**iscU – Iron-sulfur cluster assembly scaffold protein IscU, Pseudomonas putida**

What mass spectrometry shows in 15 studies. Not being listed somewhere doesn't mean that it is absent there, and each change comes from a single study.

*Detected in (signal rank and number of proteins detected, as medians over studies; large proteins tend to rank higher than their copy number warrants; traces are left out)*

  cultured cells — no. 570 of 2000 (15 studies, middle half 460 to 650)

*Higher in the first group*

  Pseudomonas putida KT2440 cultures | CRISPRi of PP_0226, PP_2339, PP_3365 vs control strain | 2× (n=3)

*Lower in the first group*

  Pseudomonas putida KT2440 engineered strain 2595 | 48 h vs 8 h in tubes | 1.5× (n=3)
  Pseudomonas putida KT2440 isoprenol-producing CRISPRi strains | CRISPRi of PP_0813, PP_0815, PP_1317 vs control strain | 1.8× (n=3)
  Pseudomonas putida KT2440 CRISPRi strains engineered for isoprenol production | CRISPRi PP_0368+PP_0528+PP_0812 vs control strain | 1.5× (n=3)
  Pseudomonas putida KT2440 CRISPRi strains engineered for isoprenol production | CRISPRi PP_0368+PP_0751+PP_0812+PP_0815 vs control strain | 1.9× (n=3)
  Pseudomonas putida KT2440 CRISPRi strains engineered for isoprenol production | CRISPRi PP_0368+PP_0812+PP_0813+PP_0815 vs control strain | 2.8× (n=3)
  Pseudomonas putida KT2440 CRISPRi strains engineered for isoprenol production | CRISPRi PP_0368+PP_0812+PP_0814 vs control strain | 1.7× (n=3); this study has 6 more such comparisons